== Transcriptional accessory protein (yhgF), Pseudomonas putida ==

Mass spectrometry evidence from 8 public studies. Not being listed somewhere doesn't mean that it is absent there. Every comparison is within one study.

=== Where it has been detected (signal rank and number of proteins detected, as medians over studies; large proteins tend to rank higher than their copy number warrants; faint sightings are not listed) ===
- cultured cells [no. 690 of 2100 (8 studies, middle half 650 to 860)]

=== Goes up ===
- isoprenol vs no isoprenol — Pseudomonas putida KT2440 strain HGL0496 cultured in M9 glucose medium — 1.8x (n=3)
- isoprenol vs no isoprenol — Pseudomonas putida KT2440 strain HGL0500 cultured in M9 glucose medium — 1.5x (n=3)

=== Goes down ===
- CRISPRi PP_0368+PP_0812+PP_0813+PP_0815 vs control strain — Pseudomonas putida KT2440 CRISPRi strains engineered for isoprenol production — 2.7x (n=3)
- CRISPRi PP_0812+PP_0813 vs control strain — Pseudomonas putida KT2440 CRISPRi strains engineered for isoprenol production — 1.9x (n=3)
- CRISPRi PP_0813+PP_0814+PP_0815 vs control strain — Pseudomonas putida KT2440 CRISPRi strains engineered for isoprenol production — 2.5x (n=3)
- 0.2 mM NaF vs no NaF in crcB deletion — Pseudomonas putida KT2440 cells in early exponential growth — 1.5x (n=3)